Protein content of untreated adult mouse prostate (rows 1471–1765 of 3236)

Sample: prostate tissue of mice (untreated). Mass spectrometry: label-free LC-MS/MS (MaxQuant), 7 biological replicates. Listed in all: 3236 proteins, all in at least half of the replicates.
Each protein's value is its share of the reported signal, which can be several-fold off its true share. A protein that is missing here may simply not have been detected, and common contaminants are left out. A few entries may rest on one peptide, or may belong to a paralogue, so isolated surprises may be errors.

Snrpd1 | 38 ppm
Pgam2 | 38 ppm
Fbn1 | 38 ppm
Tpm2 | 37 ppm
Pdcd10 | 37 ppm
Cbr3 | 37 ppm
Dglucy | 37 ppm
Ndufa9 | 37 ppm
Ero1a | 37 ppm
Adpgk | 37 ppm
Hdac1 | 37 ppm
Selenos | 37 ppm
Ap2m1 | 37 ppm
Prep | 37 ppm
Eif5 | 37 ppm
Pnpo | 37 ppm
Galk1 | 37 ppm
Mapre3 | 37 ppm
Stim1 | 37 ppm
Trmt112 | 37 ppm
Derl2 | 37 ppm
Ctsa | 36 ppm
Fuca2 | 36 ppm
Crk | 36 ppm
Dctn3 | 36 ppm
Eif3m | 36 ppm
Sf1 | 36 ppm
Glrx | 36 ppm
Hsd17b4 | 36 ppm
Gng2 | 36 ppm
Eif3h | 36 ppm
Pafah1b1 | 36 ppm
Mia3 | 36 ppm
Fech | 36 ppm
Bzw1 | 36 ppm
Hspg2 | 36 ppm
Cnn2 | 36 ppm
Stx5 | 36 ppm
Nploc4 | 36 ppm
Dnaja4 | 35 ppm
Gpd2 | 35 ppm
Pfkl | 35 ppm
Ppp1r11 | 35 ppm
Wfs1 | 35 ppm
Cops3 | 35 ppm
Man2b1 | 35 ppm
Gorasp1 | 35 ppm
Ctsz | 35 ppm
Rab39b | 35 ppm
Asns | 35 ppm
Fam3c | 35 ppm
Pafah1b3 | 35 ppm
Sdhd | 35 ppm
Pitpnb | 35 ppm
Atp13a1 | 35 ppm
Dync1i2 | 34 ppm
Cd63 | 34 ppm
Ptgr2 | 34 ppm
Tmco1 | 34 ppm
Chmp5 | 34 ppm
Tmem97 | 34 ppm
Ddx6 | 34 ppm
Plau | 34 ppm
Lactb2 | 34 ppm
Ctsh | 34 ppm
Vbp1 | 34 ppm
Srsf10 | 34 ppm
Usp5 | 34 ppm
Copg2 | 34 ppm
Arfip2 | 34 ppm
Timm9 | 34 ppm
Cbr4 | 34 ppm
Aco1 | 34 ppm
Sdcbp | 34 ppm
Bub3 | 34 ppm
Tmem167a | 34 ppm
Lonp1 | 34 ppm
Cpne3 | 33 ppm
Tomm70 | 33 ppm
Nudt5 | 33 ppm
Csnk2b | 33 ppm
Vti1b | 33 ppm
Tor1b | 33 ppm
Slc25a20 | 33 ppm
Rangap1 | 33 ppm
Itga5 | 33 ppm
Ap3s1 | 33 ppm
Emc2 | 33 ppm
Mien1 | 33 ppm
Apoe | 33 ppm
Ppp1r14a | 33 ppm
Stoml2 | 33 ppm
Ociad1 | 33 ppm
Golga2 | 33 ppm
H6pd | 33 ppm
Ubl4a | 33 ppm
H2-Q10 | 33 ppm
Rps6ka1 | 33 ppm
Rhog | 33 ppm
Pdcd5 | 32 ppm
Tbcb | 32 ppm
Vamp2 | 32 ppm
Dync1li1 | 32 ppm
Slc25a10 | 32 ppm
Nit1 | 32 ppm
Mars1 | 32 ppm
Pon2 | 32 ppm
Rbbp9 | 32 ppm
Ces1c | 32 ppm
Vma21 | 32 ppm
Mapk3 | 32 ppm
Map4 | 32 ppm
Psme3 | 32 ppm
Acat2 | 32 ppm
Dbnl | 31 ppm
Rtn1 | 31 ppm
Hmox2 | 31 ppm
Chd2 | 31 ppm
Ppp1ca | 31 ppm
Pfn2 | 31 ppm
Mcee | 31 ppm
Nnt | 31 ppm
Rdx | 31 ppm
Ptrh2 | 31 ppm
Fgb | 31 ppm
Sf3b3 | 31 ppm
Rab5b | 31 ppm
Tcea1 | 31 ppm
Lgals3 | 31 ppm
Dpp4 | 30 ppm
Psip1 | 30 ppm
Snf8 | 30 ppm
Mindy1 | 30 ppm
Ap3b1 | 30 ppm
Rnps1 | 30 ppm
Baiap2 | 30 ppm
Pecr | 30 ppm
Add3 | 30 ppm
Shmt1 | 30 ppm
Tollip | 30 ppm
Cad | 30 ppm
Ppp1r12b | 30 ppm
Sdhc | 30 ppm
Bckdk | 30 ppm
Vkorc1l1 | 30 ppm
Rbbp7 | 30 ppm
Ergic3 | 30 ppm
Ruvbl2 | 30 ppm
Ndufb9 | 30 ppm
Prkag1 | 30 ppm
Csnk2a1 | 30 ppm
Cops5 | 29 ppm
Ap3d1 | 29 ppm
Rab21 | 29 ppm
Stx3 | 29 ppm
Pc | 29 ppm
S100a13 | 29 ppm
Lamtor2 | 29 ppm
Ap2b1 | 29 ppm
Grb2 | 29 ppm
Nt5e | 29 ppm
Fam114a2 | 29 ppm
Slc25a13 | 29 ppm
Mug1 | 29 ppm
Bnip1 | 29 ppm
Flot2 | 29 ppm
Akr1c13 | 29 ppm
Ang | 29 ppm
Skic8 | 29 ppm
Rbm39 | 29 ppm
Serpinb5 | 28 ppm
Scin | 28 ppm
Stx7 | 28 ppm
Nudcd2 | 28 ppm
Cpsf6 | 28 ppm
Actr1b | 28 ppm
Emc7 | 28 ppm
Papss2 | 28 ppm
Timm8a1 | 28 ppm
Col15a1 | 28 ppm
Tmem256 | 28 ppm
Tiprl | 28 ppm
Osbp | 28 ppm
Pon3 | 28 ppm
C3 | 28 ppm
Palld | 28 ppm
Kng1 | 28 ppm
Ppp2r2a | 28 ppm
Lamtor3 | 28 ppm
Mia2 | 28 ppm
Epb41 | 28 ppm
Acss1 | 28 ppm
Tgfb1i1 | 28 ppm
Lrrc47 | 27 ppm
F11r | 27 ppm
Thrap3 | 27 ppm
Slc35a3 | 27 ppm
Lyrm4 | 27 ppm
Hp | 27 ppm
Dync1li2 | 27 ppm
Ttc22 | 27 ppm
Sf3a1 | 27 ppm
Ubxn1 | 27 ppm
Aldh3a1 | 27 ppm
Mpst | 27 ppm
Fxyd1 | 27 ppm
Hexim1 | 27 ppm
Rprd1b | 27 ppm
Bola1 | 27 ppm
Yipf5 | 27 ppm
C1qbp | 27 ppm
Actb | 27 ppm
Sec24a | 27 ppm
Nudt14 | 27 ppm
Luc7l2 | 27 ppm
Rbm47 | 27 ppm
Lamp1 | 27 ppm
Mdp1 | 27 ppm
Cbx1 | 27 ppm
Naca | 27 ppm
Aass | 26 ppm
Txnrd1 | 26 ppm
Mfap5 | 26 ppm
Dhx15 | 26 ppm
Pycard | 26 ppm
Gnpnat1 | 26 ppm
Cse1l | 26 ppm
Pycr1 | 26 ppm
Mtnd5 | 26 ppm
Tnnc2 | 26 ppm
Kpna3 | 26 ppm
Metap1 | 26 ppm
Slc16a7 | 26 ppm
Ube2h | 26 ppm
Brk1 | 26 ppm
Nhp2 | 26 ppm
Fbln5 | 26 ppm
Stk24 | 26 ppm
Cobll1 | 26 ppm
Myg1 | 26 ppm
Tsg101 | 26 ppm
Cox7a1 | 25 ppm
Psme3ip1 | 25 ppm
Dnajb4 | 25 ppm
Itm2b | 25 ppm
P01864 (Ig gamma-2A chain C region secreted form) | 25 ppm
Cyp20a1 | 25 ppm
Raly | 25 ppm
Galk2 | 25 ppm
Yipf6 | 25 ppm
Derl3 | 25 ppm
Nap1l1 | 25 ppm
Sel1l | 25 ppm
Get3 | 25 ppm
Plg | 25 ppm
Gc | 25 ppm
Psph | 25 ppm
Ighg1 | 25 ppm
Rheb | 25 ppm
Tmem214 | 25 ppm
Golph3 | 25 ppm
Xpo1 | 25 ppm
Cyrib | 24 ppm
Ank3 | 24 ppm
Lmcd1 | 24 ppm
Myo1d | 24 ppm
Chtop | 24 ppm
Macroh2a2 | 24 ppm
Timm50 | 24 ppm
Chmp1b1 | 24 ppm
Hsdl2 | 24 ppm
Epn1 | 24 ppm
Fut8 | 24 ppm
Oxsr1 | 24 ppm
Ptpn11 | 24 ppm
Ap1s1 | 24 ppm
Trap1 | 24 ppm
Adi1 | 24 ppm
Lamtor1 | 24 ppm
Yipf3 | 24 ppm
Gaa | 24 ppm
Cd2ap | 24 ppm
Lin7c | 24 ppm
Camk2d | 24 ppm
Faf2 | 24 ppm
Tcerg1 | 24 ppm
Chmp3 | 24 ppm
Tomm34 | 24 ppm
Pcbd2 | 24 ppm
Blmh | 23 ppm
Srrt | 23 ppm
Dctn1 | 23 ppm
Tnks1bp1 | 23 ppm
Nudt3 | 23 ppm
Msrb3 | 23 ppm